# Rattus norvegicus Mast1 (Microtubule-associated serine/threonine-protein kinase 1) [Q810W7]

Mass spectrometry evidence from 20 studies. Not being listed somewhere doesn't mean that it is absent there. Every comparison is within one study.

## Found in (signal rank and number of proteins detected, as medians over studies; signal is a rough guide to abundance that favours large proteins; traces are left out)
* lateral septum [no. 1300 of 3800 (1 study)]
* PC12 cells [no. 1200 of 1900 (1 study)]
* spinal cord [no. 2200 of 6200 (3 studies, 1900 to 3400)]
* cerebellum molecular layer [no. 2300 of 5100 (1 study)]
* INS-1E cells [no. 3300 of 10000 (1 study)]
* cortical neurons [no. 2300 of 4700 (1 study)]
* frontal cortex [no. 2600 of 5800 (2 studies, 2100 to 3100)]
* cerebellar white matter [no. 2400 of 4900 (1 study)]
* hippocampus [no. 2900 of 6800 (4 studies, 2100 to 4100)]
* medial amygdala [no. 2400 of 4500 (1 study)]
* nucleus accumbens [no. 3000 of 5900 (2 studies, 2000 to 4100)]
* neurointermediate lobe of pituitary [no. 5000 of 7400 (2 studies, 4800 to 5300)]

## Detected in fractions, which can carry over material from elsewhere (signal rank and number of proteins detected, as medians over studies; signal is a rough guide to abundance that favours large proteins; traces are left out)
* frontal cortex, synaptosomes [no. 1900 of 6700 (1 study)]

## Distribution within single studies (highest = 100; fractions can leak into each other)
* fractions of INS-1E cells: cytoplasm 100, nucleus 58, whole 52, membranes 28

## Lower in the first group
* rat INS-1E insulinoma cells | thapsigargin 200 nM (24 h) vs untreated | 1.3-fold (n=2)
* rat PC12 cells (total cell lysate) | ATG5 knockout vs wild type | 1.8-fold (n=3)

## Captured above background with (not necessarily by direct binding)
* GST-14-3-3 epsilon pull-downs from cortical neuron lysate of embryonic rats | wild-type 14-3-3 pull-down vs K49E mutant 14-3-3 pull-down, both with vehicle | 10-fold (n=3)

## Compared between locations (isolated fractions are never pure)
* Rattus norvegicus INS-1E cells | membrane fraction vs total lysate | 2.3-fold lower (n=3)